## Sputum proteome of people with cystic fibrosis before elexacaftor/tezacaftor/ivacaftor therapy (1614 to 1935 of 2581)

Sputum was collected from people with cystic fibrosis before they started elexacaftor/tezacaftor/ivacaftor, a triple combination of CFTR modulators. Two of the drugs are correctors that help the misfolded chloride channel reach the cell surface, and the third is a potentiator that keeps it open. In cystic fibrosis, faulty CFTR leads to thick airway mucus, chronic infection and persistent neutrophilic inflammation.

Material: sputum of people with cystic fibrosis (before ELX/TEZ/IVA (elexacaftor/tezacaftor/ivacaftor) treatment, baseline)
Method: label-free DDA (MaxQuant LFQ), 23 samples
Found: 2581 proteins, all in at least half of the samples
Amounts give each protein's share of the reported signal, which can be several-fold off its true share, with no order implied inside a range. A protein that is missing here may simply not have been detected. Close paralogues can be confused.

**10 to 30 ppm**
ABHD14B Putative protein-lysine deacylase ABHD14B
ABR Active breakpoint cluster region-related protein
ACAT2 Acetyl-CoA acetyltransferase, cytosolic
ACOT8 Acyl-coenzyme A thioesterase 8
ACSF3 Malonate--CoA ligase ACSF3, mitochondrial
ACSS1 Acetyl-coenzyme A synthetase 2-like, mitochondrial
ACTL6A Actin-like protein 6A
ADGRE3 Adhesion G protein-coupled receptor E3
AFG3L2 Mitochondrial inner membrane m-AAA protease component AFG3L2
AFM Afamin
AIP AH receptor-interacting protein
ALOX12 Polyunsaturated fatty acid lipoxygenase ALOX12
ANKRD44 Serine/threonine-protein phosphatase 6 regulatory ankyrin repeat subunit B
ANKS1A Ankyrin repeat and SAM domain-containing protein 1A
ANO6 Anoctamin-6
APOBR Apolipoprotein B receptor
ARFGEF1/ARFGEF2 Brefeldin A-inhibited guanine nucleotide-exchange protein 1
ARHGAP30 Rho GTPase-activating protein 30
ARL3 ADP-ribosylation factor-like protein 3
ARL6 ADP-ribosylation factor-like protein 6
ARMT1 Damage-control phosphatase ARMT1
ARPC5L Actin-related protein 2/3 complex subunit 5-like protein
ATP11B Phospholipid-transporting ATPase IF
ATP13A1 Endoplasmic reticulum transmembrane helix translocase
ATP2B4 Plasma membrane calcium-transporting ATPase 4
ATP5ME ATP synthase F(0) complex subunit e, mitochondrial
ATP6AP2 Renin receptor
BCAP31 B-cell receptor-associated protein 31
BMX Cytoplasmic tyrosine-protein kinase BMX
BPNT1 3'(2'),5'-bisphosphate nucleotidase 1
BTD Biotinidase
C1R Complement C1r subcomponent
C4B Complement C4-B
CA2 Carbonic anhydrase 2
CASP10 Caspase-10
CASP6 Caspase-6
CCNY Cyclin-Y
CD53 Leukocyte surface antigen CD53
CD55 Complement decay-accelerating factor
CD5L CD5 antigen-like
CD82 CD82 antigen
CDHR4 Cadherin-related family member 4
CERT1 Ceramide transfer protein
CHMP1B Charged multivesicular body protein 1b
CHUK Inhibitor of nuclear factor kappa-B kinase subunit alpha
CLIC3 Chloride intracellular channel protein 3
CLPTM1 Putative lipid scramblase CLPTM1
COPE Coatomer subunit epsilon
CORO1B Coronin-1B
CPT1A Carnitine O-palmitoyltransferase 1, liver isoform
CREG1 Protein CREG1
CRIP1 Cysteine-rich protein 1
CRLF3 Cytokine receptor-like factor 3
CRP C-reactive protein
CSNK2A1/CSNK2A3 Casein kinase II subunit alpha
CTDSP1 Carboxy-terminal domain RNA polymerase II polypeptide A small phosphatase 1
CUL2 Cullin-2
CXCR1 C-X-C chemokine receptor type 1
CXCR2 C-X-C chemokine receptor type 2
CXorf38 Uncharacterized protein CXorf38
CYB5R1 NADH-cytochrome b5 reductase 1
CYFIP1 Cytoplasmic FMR1-interacting protein 1
CYTH4 Cytohesin-4
DAGLB Diacylglycerol lipase-beta
DAPP1 Dual adapter for phosphotyrosine and 3-phosphotyrosine and 3-phosphoinositide
DCTN2 Dynactin subunit 2
DENND3 DENN domain-containing protein 3
DIP2B Disco-interacting protein 2 homolog B
DMAC2L ATP synthase subunit s, mitochondrial
DNAH9 Dynein axonemal heavy chain 9
DNAJA1 DnaJ homolog subfamily A member 1
DNM1L Dynamin-1-like protein
DOP1B Protein DOP1B
DYNC2H1 Cytoplasmic dynein 2 heavy chain 1
DYNLL1/DYNLL2 Dynein light chain 1, cytoplasmic
EHBP1L1 EH domain-binding protein 1-like protein 1
EIF2S3/EIF2S3B Eukaryotic translation initiation factor 2 subunit 3
EIF3B Eukaryotic translation initiation factor 3 subunit B
EIF3F Eukaryotic translation initiation factor 3 subunit F
EIF4A3 Eukaryotic initiation factor 4A-III
EIF4G1 Eukaryotic translation initiation factor 4 gamma 1
EIF5 Eukaryotic translation initiation factor 5
ELMO2 Engulfment and cell motility protein 2
EMB Embigin
EMC1 ER membrane protein complex subunit 1
EML2 Echinoderm microtubule-associated protein-like 2
EPS8L1 Epidermal growth factor receptor kinase substrate 8-like protein 1
ERGIC1 Endoplasmic reticulum-Golgi intermediate compartment protein 1
ESYT2 Extended synaptotagmin-2
ETF1 Eukaryotic peptide chain release factor subunit 1
F11R Junctional adhesion molecule A
F2 Prothrombin
FGD3 FYVE, RhoGEF and PH domain-containing protein 3
FIS1 Mitochondrial fission 1 protein
FLNB Filamin-B
FSCN1 Fascin
FUCA1 Tissue alpha-L-fucosidase
FUT6/FUT3/FUT5 4-galactosyl-N-acetylglucosaminide 3-alpha-L-fucosyltransferase FUT6
GALE UDP-glucose 4-epimerase
GAPVD1 GTPase-activating protein and VPS9 domain-containing protein 1
GBP2 Guanylate-binding protein 2
GCDH Glutaryl-CoA dehydrogenase, mitochondrial
GGCT Gamma-glutamylcyclotransferase
GGT2P/GGT3P/GGT1 Inactive glutathione hydrolase 2
GHITM Growth hormone-inducible transmembrane protein
GMPPB Mannose-1-phosphate guanylyltransferase catalytic subunit beta
GPAA1 GPI-anchor transamidase component GPAA1
HAGH Hydroxyacylglutathione hydrolase, mitochondrial
HARS1 Histidine--tRNA ligase, cytoplasmic
HINT1 Adenosine 5'-monophosphoramidase HINT1
HMGB1/HMGB1P1 High mobility group protein B1
HMGCS1 Hydroxymethylglutaryl-CoA synthase, cytoplasmic
HNRNPA3 Heterogeneous nuclear ribonucleoprotein A3
HNRNPAB Heterogeneous nuclear ribonucleoprotein A/B
HPCAL1 Hippocalcin-like protein 1
IDE Insulin-degrading enzyme
IER3IP1 Immediate early response 3-interacting protein 1
IFI16 Gamma-interferon-inducible protein 16
IFI35 Interferon-induced 35 kDa protein
IFT25 Intraflagellar transport protein 25 homolog
IFT27 Intraflagellar transport protein 27 homolog
IGF2R Cation-independent mannose-6-phosphate receptor
IGLV3-1 Immunoglobulin lambda variable 3-1
IKBKB Inhibitor of nuclear factor kappa-B kinase subunit beta
IL1RN Interleukin-1 receptor antagonist protein
ILF3 Interleukin enhancer-binding factor 3
IMPA2 Inositol monophosphatase 2
IRAK3 Interleukin-1 receptor-associated kinase 3
ITPRIP Inositol 1,4,5-trisphosphate receptor-interacting protein
KHSRP Far upstream element-binding protein 2
KRT18 Keratin, type I cytoskeletal 18
LACTB Serine beta-lactamase-like protein LACTB, mitochondrial
LARS1 Leucine--tRNA ligase, cytoplasmic
LBP Lipopolysaccharide-binding protein
LETM1 Mitochondrial proton/calcium exchanger protein
LGALS7 Galectin-7
LIMK2 LIM domain kinase 2
LMNA Prelamin-A/C
LRPPRC Leucine-rich PPR motif-containing protein, mitochondrial
LYST Lysosomal-trafficking regulator
MAL2 Protein MAL2
MARK2 Serine/threonine-protein kinase MARK2
MAT2B Methionine adenosyltransferase 2 subunit beta
MBOAT7 Membrane-bound acylglycerophosphatidylinositol O-acyltransferase MBOAT7
MCCC1 Methylcrotonoyl-CoA carboxylase subunit alpha, mitochondrial
MICU2 Calcium uptake protein 2, mitochondrial
MINDY1 Ubiquitin carboxyl-terminal hydrolase MINDY-1
MLEC Malectin
MLKL Mixed lineage kinase domain-like protein
MPC2 Mitochondrial pyruvate carrier 2
MPI Mannose-6-phosphate isomerase
MTMR14 Phosphatidylinositol-3,5-bisphosphate 3-phosphatase MTMR14
MTMR3 Phosphatidylinositol-3,5-bisphosphate 3-phosphatase MTMR3
MYO1B Unconventional myosin-Ib
MYO1C Unconventional myosin-Ic
MYO1D Unconventional myosin-Id
MYO6 Unconventional myosin-VI
NAP1L1 Nucleosome assembly protein 1-like 1
NARS1 Asparagine--tRNA ligase, cytoplasmic
NCEH1 Neutral cholesterol ester hydrolase 1
NCLN BOS complex subunit NCLN
NDUFAB1 Acyl carrier protein, mitochondrial
NDUFB10 NADH dehydrogenase [ubiquinone] 1 beta subcomplex subunit 10
NDUFB3 NADH dehydrogenase [ubiquinone] 1 beta subcomplex subunit 3
NHLRC3 NHL repeat-containing protein 3
NPL N-acetylneuraminate lyase
NPLOC4 Nuclear protein localization protein 4 homolog
NPTN Neuroplastin
NRDC Nardilysin
NUDT16 U8 snoRNA-decapping enzyme
NUP133 Nuclear pore complex protein Nup133
NUP205 Nuclear pore complex protein Nup205
NUP62 Nuclear pore glycoprotein p62
OLR1 Oxidized low-density lipoprotein receptor 1
OSBPL11/OSBPL10 Oxysterol-binding protein-related protein 11
P2RX4 P2X purinoceptor 4
PAICS Bifunctional phosphoribosylaminoimidazole carboxylase/phosphoribosylaminoimidazole succinocarboxamide synthetase
PAK1 Serine/threonine-protein kinase PAK 1
PAM Peptidyl-glycine alpha-amidating monooxygenase
PCBD1 Pterin-4-alpha-carbinolamine dehydratase
PCNA Proliferating cell nuclear antigen
PDIA5 Protein disulfide-isomerase A5
PDK1 [Pyruvate dehydrogenase (acetyl-transferring)] kinase isozyme 1, mitochondrial
PDLIM1 PDZ and LIM domain protein 1
PDLIM7 PDZ and LIM domain protein 7
PFKFB2 6-phosphofructo-2-kinase/fructose-2,6-bisphosphatase 2
PGP Glycerol-3-phosphate phosphatase
PGRMC2 Membrane-associated progesterone receptor component 2
PLCD1 1-phosphatidylinositol 4,5-bisphosphate phosphodiesterase delta-1
PLEKHM1 Pleckstrin homology domain-containing family M member 1
PLS1 Plastin-1
PML Protein PML
PMM2 Phosphomannomutase 2
POFUT1 GDP-fucose protein O-fucosyltransferase 1
PPCS Phosphopantothenate--cysteine ligase
PPIF Peptidyl-prolyl cis-trans isomerase F, mitochondrial
PPM1B Protein phosphatase 1B
PPP2R2A/PPP2R2D Serine/threonine-protein phosphatase 2A 55 kDa regulatory subunit B alpha isoform
PPP2R5C Serine/threonine-protein phosphatase 2A 56 kDa regulatory subunit gamma isoform
PRKD2 Serine/threonine-protein kinase D2
PROS1 Vitamin K-dependent protein S
PRPS1/PRPS1L1/PRPS2 Ribose-phosphate pyrophosphokinase 1
PRXL2A Peroxiredoxin-like 2A
PSMC4 26S proteasome regulatory subunit 6B
PSMD12 26S proteasome non-ATPase regulatory subunit 12
PSMD13 26S proteasome non-ATPase regulatory subunit 13
PSMD14 26S proteasome non-ATPase regulatory subunit 14
PSMD6 26S proteasome non-ATPase regulatory subunit 6
PSMD7 26S proteasome non-ATPase regulatory subunit 7
PTDSS1 Phosphatidylserine synthase 1
PTGDS Prostaglandin-H2 D-isomerase
PTPN11 Tyrosine-protein phosphatase non-receptor type 11
PZP Pregnancy zone protein
QKI KH domain-containing RNA-binding protein QKI
RAB43 Ras-related protein Rab-43
RAB4B Ras-related protein Rab-4B
RAB9A Ras-related protein Rab-9A
RAD23B UV excision repair protein RAD23 homolog B
RASA2 Ras GTPase-activating protein 2
RASGRP4 RAS guanyl-releasing protein 4
RBKS Ribokinase
RBM47 RNA-binding protein 47
RCC2 Protein RCC2
RHCG Ammonium transporter Rh type C
RIGI Antiviral innate immune response receptor RIG-I
RIN3 Ras and Rab interactor 3
RMDN1 Regulator of microtubule dynamics protein 1
RNF13 E3 ubiquitin-protein ligase RNF13
RNF213 E3 ubiquitin-protein ligase RNF213
RPA2 Replication protein A 32 kDa subunit
RPL13A/RPL13AP3 Large ribosomal subunit protein uL13
RPL15 Large ribosomal subunit protein eL15
RPL23 Large ribosomal subunit protein uL14
RPL23A Large ribosomal subunit protein uL23
RPL27 Large ribosomal subunit protein eL27
RPL30 Large ribosomal subunit protein eL30
RPS11 Small ribosomal subunit protein uS17
RPS14 Small ribosomal subunit protein uS11
RPS23 Small ribosomal subunit protein uS12
RPS27 Small ribosomal subunit protein eS27
RPS5 Small ribosomal subunit protein uS7
RUFY1 RUN and FYVE domain-containing protein 1
RUVBL2 RuvB-like 2
S1PR4 Sphingosine 1-phosphate receptor 4
SCCPDH Saccharopine dehydrogenase-like oxidoreductase
SCEL Sciellin
SCIN Scinderin
SCYL2 SCY1-like protein 2
SEC22B Vesicle-trafficking protein SEC22b
SEC31A Protein transport protein Sec31A
SEC61A1 Protein transport protein Sec61 subunit alpha isoform 1
SEPHS1 Selenide, water dikinase 1
SEPTIN2 Septin-2
SET/SETSIP Protein SET
SFXN1 Sideroflexin-1
SH3GLB1 Endophilin-B1
SH3KBP1 SH3 domain-containing kinase-binding protein 1
SHMT2 Serine hydroxymethyltransferase, mitochondrial
SIGLEC9 Sialic acid-binding Ig-like lectin 9
SKIC8 Superkiller complex protein 8
SKP1 S-phase kinase-associated protein 1
SLC12A6/SLC12A4 Solute carrier family 12 member 6
SLC30A7 Zinc transporter 7
SLC33A1 Acetyl-coenzyme A transporter 1
SLK STE20-like serine/threonine-protein kinase
SMAD3/SMAD9 Mothers against decapentaplegic homolog 3
SNRPD1 Small nuclear ribonucleoprotein Sm D1
SNX1 Sorting nexin-1
SOWAHD Ankyrin repeat domain-containing protein SOWAHD
SPG21 Maspardin
SPN Leukosialin
SSH3 Protein phosphatase Slingshot homolog 3
STK24 Serine/threonine-protein kinase 24
STK39 STE20/SPS1-related proline-alanine-rich protein kinase
STX11 Syntaxin-11
SUCLG1 Succinate--CoA ligase [ADP/GDP-forming] subunit alpha, mitochondrial
SUMF2 Inactive C-alpha-formylglycine-generating enzyme 2
TBC1D10C Carabin
TBC1D5 TBC1 domain family member 5
TBK1 Serine/threonine-protein kinase TBK1
TFG Protein TFG
TFRC Transferrin receptor protein 1
TGFB1 Transforming growth factor beta-1 proprotein
THOP1 Thimet oligopeptidase
TIMM44 Mitochondrial import inner membrane translocase subunit TIM44
TLR2 Toll-like receptor 2
TLR8 Toll-like receptor 8
TM9SF4 Transmembrane 9 superfamily member 4
TMC8 Transmembrane channel-like protein 8
TMEM167A Protein kish-A
TMEM198 Transmembrane protein 198
TMT1A Thiol S-methyltransferase TMT1A
TNFSF12/TNFSF13 Tumor necrosis factor ligand superfamily member 12
TOMM22 Mitochondrial import receptor subunit TOM22 homolog
TOR2A Torsin-2A
TOR4A Torsin-4A
TPP2 Tripeptidyl-peptidase 2
TSFM Elongation factor Ts, mitochondrial
TSG101 Tumor susceptibility gene 101 protein
TSPAN14 Tetraspanin-14
TSPAN8 Tetraspanin-8
TSTD1 Thiosulfate:glutathione sulfurtransferase
TWF1 Twinfilin-1
TXNIP Thioredoxin-interacting protein
TXNL1 Thioredoxin-like protein 1
UBR4 E3 ubiquitin-protein ligase UBR4
UMPS Uridine 5'-monophosphate synthase
USP24 Ubiquitin carboxyl-terminal hydrolase 24
USP39 Ubiquitin carboxyl-terminal hydrolase 39
USP9X/USP9Y Ubiquitin carboxyl-terminal hydrolase 9X
VPS11 Vacuolar protein sorting-associated protein 11 homolog
VPS26B Vacuolar protein sorting-associated protein 26B
VPS28 Vacuolar protein sorting-associated protein 28 homolog
VPS29 Vacuolar protein sorting-associated protein 29
VPS39 Vam6/Vps39-like protein
VPS4A Vacuolar protein sorting-associated protein 4A
VPS53 Vacuolar protein sorting-associated protein 53 homolog
VRK1 Serine/threonine-protein kinase VRK1
WDFY4 WD repeat- and FYVE domain-containing protein 4
WDR11 WD repeat-containing protein 11
YKT6 Synaptobrevin homolog YKT6
ZNF185 Zinc finger protein 185